**Cavia porcellus PRKAR2A (Uncharacterized protein)**

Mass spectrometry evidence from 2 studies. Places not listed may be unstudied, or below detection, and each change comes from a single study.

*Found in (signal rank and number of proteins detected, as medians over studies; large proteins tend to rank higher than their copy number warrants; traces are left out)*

- retina | rank 480 of 6600 (1 study)
- choroid | rank 780 of 6700 (1 study)
- sclera | rank 980 of 6100 (1 study)

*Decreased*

- left ventricle free wall of guinea pig hearts | aortic constriction plus isoproterenol heart failure vs sham control | 1.4× (n=4)